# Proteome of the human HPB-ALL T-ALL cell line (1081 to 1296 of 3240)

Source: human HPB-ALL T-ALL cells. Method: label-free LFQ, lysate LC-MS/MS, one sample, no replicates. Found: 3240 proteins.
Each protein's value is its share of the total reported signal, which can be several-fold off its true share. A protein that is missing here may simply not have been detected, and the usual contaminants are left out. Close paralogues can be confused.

• CSTF2T Cleavage stimulation factor subunit 2 tau variant; 110 ppm
• OAT Ornithine aminotransferase, mitochondrial; 110 ppm
• RAD50 DNA repair protein RAD50; 110 ppm
• LSM8 U6 snRNA-associated Sm-like protein LSm8; 110 ppm
• CIAPIN1 Anamorsin; 110 ppm
• TMOD3/TMOD1 Tropomodulin-3; 110 ppm
• WDR5 WD repeat-containing protein 5; 110 ppm
• TMEM33 Transmembrane protein 33; 110 ppm
• VTA1 Vacuolar protein sorting-associated protein VTA1 homolog; 110 ppm
• DNM2 Dynamin-2; 100 ppm
• CNPY2 Protein canopy homolog 2; 100 ppm
• ATP5MG ATP synthase F(0) complex subunit g, mitochondrial; 100 ppm
• NUP205 Nuclear pore complex protein Nup205; 100 ppm
• EFHD2/EFHD1 EF-hand domain-containing protein D2; 100 ppm
• SEC24C Protein transport protein Sec24C; 100 ppm
• CIRBP Cold-inducible RNA-binding protein; 100 ppm
• EDC4 Enhancer of mRNA-decapping protein 4; 100 ppm
• RNF213 E3 ubiquitin-protein ligase RNF213; 100 ppm
• ELMO1 Engulfment and cell motility protein 1; 100 ppm
• OSBP/OSBP2 Oxysterol-binding protein 1; 100 ppm
• GRSF1 G-rich sequence factor 1; 100 ppm
• PBK Lymphokine-activated killer T-cell-originated protein kinase; 100 ppm
• HINT2 Adenosine 5'-monophosphoramidase HINT2; 100 ppm
• PDCD11 Protein RRP5 homolog; 100 ppm
• AP2A1 AP-2 complex subunit alpha-1; 100 ppm
• NHP2 H/ACA ribonucleoprotein complex subunit 2; 100 ppm
• COPZ1 Coatomer subunit zeta-1; 100 ppm
• TBCB Tubulin-folding cofactor B; 100 ppm
• LSM6 U6 snRNA-associated Sm-like protein LSm6; 100 ppm
• CLTA Clathrin light chain A; 100 ppm
• GYG1 Glycogenin-1; 100 ppm
• NDUFS1 NADH-ubiquinone oxidoreductase 75 kDa subunit, mitochondrial; 100 ppm
• THOP1 Thimet oligopeptidase; 100 ppm
• DNAJB1 DnaJ homolog subfamily B member 1; 100 ppm
• XPO7 Exportin-7; 100 ppm
• LSM4 U6 snRNA-associated Sm-like protein LSm4; 100 ppm
• COX5B Cytochrome c oxidase subunit 5B, mitochondrial; 100 ppm
• B2M Beta-2-microglobulin; 100 ppm
• SNW1 SNW domain-containing protein 1; 100 ppm
• HEATR1 HEAT repeat-containing protein 1; 100 ppm
• TPD52 Tumor protein D52; 100 ppm
• SRPRB Signal recognition particle receptor subunit beta; 99 ppm
• AP1B1 AP-1 complex subunit beta-1; 99 ppm
• PTP4A2 Protein tyrosine phosphatase type IVA 2; 99 ppm
• BZW2 eIF5-mimic protein 1; 99 ppm
• RPS15 Small ribosomal subunit protein uS19; 98 ppm
• MORF4L1 Mortality factor 4-like protein 1; 98 ppm
• GATAD2A Transcriptional repressor p66-alpha; 98 ppm
• MCMBP Mini-chromosome maintenance complex-binding protein; 98 ppm
• UBE2T Ubiquitin-conjugating enzyme E2 T; 98 ppm
• SMNDC1 Survival of motor neuron-related-splicing factor 30; 98 ppm
• PDS5B Sister chromatid cohesion protein PDS5 homolog B; 98 ppm
• NUDCD1 NudC domain-containing protein 1; 98 ppm
• KIF2A/KIF2B Kinesin-like protein KIF2A; 97 ppm
• HSD17B4 Peroxisomal multifunctional enzyme type 2; 97 ppm
• RBM10 RNA-binding protein 10; 97 ppm
• AHCYL1 S-adenosylhomocysteine hydrolase-like protein 1; 97 ppm
• CCDC124 Coiled-coil domain-containing protein 124; 97 ppm
• CYB5R3 NADH-cytochrome b5 reductase 3; 96 ppm
• ABCF2 ATP-binding cassette sub-family F member 2; 96 ppm
• SHMT1 Serine hydroxymethyltransferase, cytosolic; 96 ppm
• IDH3B Isocitrate dehydrogenase [NAD] subunit beta, mitochondrial; 96 ppm
• SDHB Succinate dehydrogenase [ubiquinone] iron-sulfur subunit, mitochondrial; 96 ppm
• GRAP2 GRB2-related adapter protein 2; 96 ppm
• KRI1 Protein KRI1 homolog; 95 ppm
• MAP2K1 Dual specificity mitogen-activated protein kinase kinase 1; 95 ppm
• NMT1 Glycylpeptide N-tetradecanoyltransferase 1; 95 ppm
• MTDH Protein LYRIC; 95 ppm
• NCOA5 Nuclear receptor coactivator 5; 95 ppm
• UBR7 Putative E3 ubiquitin-protein ligase UBR7; 95 ppm
• KPNA4 Importin subunit alpha-3; 95 ppm
• NAA50 N-alpha-acetyltransferase 50; 95 ppm
• PRP4K Serine/threonine-protein kinase PRP4 homolog; 95 ppm
• COPS3 COP9 signalosome complex subunit 3; 95 ppm
• LSM14A Protein LSM14 homolog A; 95 ppm
• DDX50 ATP-dependent RNA helicase DDX50; 94 ppm
• PQBP1 Polyglutamine-binding protein 1; 94 ppm
• BCCIP BRCA2 and CDKN1A-interacting protein; 94 ppm
• CSNK2A2 Casein kinase II subunit alpha'; 94 ppm
• ADAM10 Disintegrin and metalloproteinase domain-containing protein 10; 94 ppm
• HELLS Lymphoid-specific helicase; 94 ppm
• LYAR Cell growth-regulating nucleolar protein; 94 ppm
• PCNP PEST proteolytic signal-containing nuclear protein; 94 ppm
• ERAP1 Endoplasmic reticulum aminopeptidase 1; 94 ppm
• ILKAP Integrin-linked kinase-associated serine/threonine phosphatase 2C; 94 ppm
• CBFB Core-binding factor subunit beta; 94 ppm
• CD59 CD59 glycoprotein; 94 ppm
• STT3A Dolichyl-diphosphooligosaccharide--protein glycosyltransferase subunit STT3A; 93 ppm
• SFXN1 Sideroflexin-1; 93 ppm
• GNAI3/GNAO1/GNAT1/… Guanine nucleotide-binding protein G(i) subunit alpha-3; 93 ppm
• GNAS Guanine nucleotide-binding protein G(s) subunit alpha isoforms short; 93 ppm
• PDCD6 Programmed cell death protein 6; 93 ppm
• GRHPR Glyoxylate reductase/hydroxypyruvate reductase; 93 ppm
• EBNA1BP2 Probable rRNA-processing protein EBP2; 92 ppm
• CYB5A Cytochrome b5; 92 ppm
• SKIC8 Superkiller complex protein 8; 92 ppm
• USP10 Ubiquitin carboxyl-terminal hydrolase 10; 92 ppm
• IPO4 Importin-4; 92 ppm
• ARAF Serine/threonine-protein kinase A-Raf; 92 ppm
• DYNLRB1/DYNLRB2 Dynein light chain roadblock-type 1; 92 ppm
• PTBP3 Polypyrimidine tract-binding protein 3; 91 ppm
• EDF1 Endothelial differentiation-related factor 1; 91 ppm
• CPSF3 Cleavage and polyadenylation specificity factor subunit 3; 91 ppm
• CNN2 Calponin-2; 91 ppm
• BCAT1 Branched-chain-amino-acid aminotransferase, cytosolic; 91 ppm
• CD3D T-cell surface glycoprotein CD3 delta chain; 91 ppm
• ACAD9 Complex I assembly factor ACAD9, mitochondrial; 91 ppm
• PPP2R1B Serine/threonine-protein phosphatase 2A 65 kDa regulatory subunit A beta isoform; 91 ppm
• SAR1A Small COPII coat GTPase SAR1A; 91 ppm
• UBQLN4 Ubiquilin-4; 91 ppm
• CHCHD3 MICOS complex subunit MIC19; 91 ppm
• TSNAX Translin-associated protein X; 90 ppm
• NRDC Nardilysin; 90 ppm
• KLC1 Kinesin light chain 1; 90 ppm
• FLII Protein flightless-1 homolog; 90 ppm
• ASF1A Histone chaperone ASF1A; 90 ppm
• PRPSAP2 Phosphoribosyl pyrophosphate synthase-associated protein 2; 90 ppm
• PPP2R2A/PPP2R2C/PPP2R2B Serine/threonine-protein phosphatase 2A 55 kDa regulatory subunit B alpha isoform; 90 ppm
• ATP6V1B2/ATP6V1B1 V-type proton ATPase subunit B, brain isoform; 90 ppm
• TUBG1/TUBG2 Tubulin gamma-1 chain; 90 ppm
• MTHFD1L Monofunctional C1-tetrahydrofolate synthase, mitochondrial; 89 ppm
• ITGB1 Integrin beta-1; 89 ppm
• GCSAM Germinal center-associated signaling and motility protein; 89 ppm
• TFG Protein TFG; 89 ppm
• EIF4A2 Eukaryotic initiation factor 4A-II; 89 ppm
• PDAP1 28 kDa heat- and acid-stable phosphoprotein; 89 ppm
• GPS1 COP9 signalosome complex subunit 1; 89 ppm
• PDCD10 Programmed cell death protein 10; 89 ppm
• STAT3 Signal transducer and activator of transcription 3; 89 ppm
• NUP98 Nuclear pore complex protein Nup98-Nup96; 89 ppm
• PPP2R5D Serine/threonine-protein phosphatase 2A 56 kDa regulatory subunit delta isoform; 89 ppm
• DHFR/DHFR2 Dihydrofolate reductase; 89 ppm
• USP39 Ubiquitin carboxyl-terminal hydrolase 39; 88 ppm
• ITPA Inosine triphosphate pyrophosphatase; 88 ppm
• SRRM1 Serine/arginine repetitive matrix protein 1; 88 ppm
• ASF1B Histone chaperone ASF1B; 88 ppm
• BCL11B B-cell lymphoma/leukemia 11B; 88 ppm
• CHTOP Chromatin target of PRMT1 protein; 88 ppm
• ENO2 Gamma-enolase; 88 ppm
• CLIC4 Chloride intracellular channel protein 4; 87 ppm
• PRPF3 U4/U6 small nuclear ribonucleoprotein Prp3; 87 ppm
• AASDHPPT L-aminoadipate-semialdehyde dehydrogenase-phosphopantetheinyl transferase; 87 ppm
• CASP3 Caspase-3; 87 ppm
• IL16 Pro-interleukin-16; 86 ppm
• ESYT2 Extended synaptotagmin-2; 86 ppm
• NOMO2/NOMO3 BOS complex subunit NOMO2; 86 ppm
• SF3A2 Splicing factor 3A subunit 2; 86 ppm
• KPNA1 Importin subunit alpha-5; 86 ppm
• HSPBP1 Hsp70-binding protein 1; 86 ppm
• SF3B5 Splicing factor 3B subunit 5; 86 ppm
• PFDN1 Prefoldin subunit 1; 86 ppm
• PPP6C Serine/threonine-protein phosphatase 6 catalytic subunit; 85 ppm
• DDX47 Probable ATP-dependent RNA helicase DDX47; 85 ppm
• PPP1R7 Protein phosphatase 1 regulatory subunit 7; 85 ppm
• EEF1E1 Eukaryotic translation elongation factor 1 epsilon-1; 85 ppm
• HTATSF1 17S U2 SnRNP complex component HTATSF1; 85 ppm
• IDH1 Isocitrate dehydrogenase [NADP] cytoplasmic; 85 ppm
• PGRMC1 Membrane-associated progesterone receptor component 1; 85 ppm
• PPIL1 Peptidyl-prolyl cis-trans isomerase-like 1; 85 ppm
• PLPBP Pyridoxal phosphate homeostasis protein; 85 ppm
• UNC45A Protein unc-45 homolog A; 84 ppm
• RBM26 RNA-binding protein 26; 84 ppm
• HNRNPH2 Heterogeneous nuclear ribonucleoprotein H2; 84 ppm
• SMARCD1 SWI/SNF-related matrix-associated actin-dependent regulator of chromatin subfamily D member 1; 84 ppm
• ERP44 Endoplasmic reticulum resident protein 44; 84 ppm
• THYN1 Thymocyte nuclear protein 1; 84 ppm
• POLR2H DNA-directed RNA polymerases I, II, and III subunit RPABC3; 83 ppm
• LPXN Leupaxin; 83 ppm
• BTF3L4 Transcription factor BTF3 homolog 4; 83 ppm
• MYO18A Unconventional myosin-XVIIIa; 83 ppm
• MDC1 Mediator of DNA damage checkpoint protein 1; 83 ppm
• LGALS1 Galectin-1; 83 ppm
• SIT1 Signaling threshold-regulating transmembrane adapter 1; 83 ppm
• CD2AP CD2-associated protein; 83 ppm
• SEMA7A Semaphorin-7A; 83 ppm
• NUP54 Nucleoporin p54; 82 ppm
• UBE2D3 Ubiquitin-conjugating enzyme E2 D3; 82 ppm
• MCTS1 Malignant T-cell-amplified sequence 1; 82 ppm
• SLIRP SRA stem-loop-interacting RNA-binding protein, mitochondrial; 82 ppm
• OGDH 2-oxoglutarate dehydrogenase complex component E1; 82 ppm
• UBE2V2 Ubiquitin-conjugating enzyme E2 variant 2; 82 ppm
• SMARCB1 SWI/SNF-related matrix-associated actin-dependent regulator of chromatin subfamily B member 1; 82 ppm
• GEMIN5 Gem-associated protein 5; 82 ppm
• SAMM50 Sorting and assembly machinery component 50 homolog; 82 ppm
• SNX3 Sorting nexin-3; 82 ppm
• USP9X/USP9Y Ubiquitin carboxyl-terminal hydrolase 9X; 82 ppm
• TXLNA Alpha-taxilin; 82 ppm
• TACC3 Transforming acidic coiled-coil-containing protein 3; 81 ppm
• BOP1 Ribosome biogenesis protein BOP1; 81 ppm
• HBS1L HBS1-like protein; 81 ppm
• CYB5B Cytochrome b5 type B; 81 ppm
• COPS2 COP9 signalosome complex subunit 2; 81 ppm
• ITGB2 Integrin beta-2; 81 ppm
• POLD1 DNA polymerase delta catalytic subunit; 81 ppm
• WBP11 WW domain-binding protein 11; 81 ppm
• ECPAS Proteasome adapter and scaffold protein ECM29; 81 ppm
• PSMB9 Proteasome subunit beta type-9; 81 ppm
• SUCLA2 Succinate--CoA ligase [ADP-forming] subunit beta, mitochondrial; 80 ppm
• MOB1A MOB kinase activator 1A; 80 ppm
• FHL1 Four and a half LIM domains protein 1; 80 ppm
• DUS3L tRNA-dihydrouridine(47) synthase [NAD(P)(+)]-like; 80 ppm
• UBLCP1 Ubiquitin-like domain-containing CTD phosphatase 1; 79 ppm
• ATOX1 Copper transport protein ATOX1; 79 ppm
• RBM17 Splicing factor 45; 79 ppm
• GRWD1 Glutamate-rich WD repeat-containing protein 1; 79 ppm
• CPSF1 Cleavage and polyadenylation specificity factor subunit 1; 79 ppm
• LYPLA1 Acyl-protein thioesterase 1; 78 ppm
• OXSR1 Serine/threonine-protein kinase OSR1; 78 ppm
• GGCT Gamma-glutamylcyclotransferase; 78 ppm
• MYL11 Myosin regulatory light chain 11; 78 ppm
• PRKCH/PRKCE Protein kinase C eta type; 78 ppm
• PLCG1 1-phosphatidylinositol 4,5-bisphosphate phosphodiesterase gamma-1; 78 ppm
• GORASP2 Golgi reassembly-stacking protein 2; 77 ppm
• PSME3IP1 PSME3-interacting protein; 77 ppm
• INTS3 Integrator complex subunit 3; 77 ppm
• FTSJ3 pre-rRNA 2'-O-ribose RNA methyltransferase FTSJ3; 77 ppm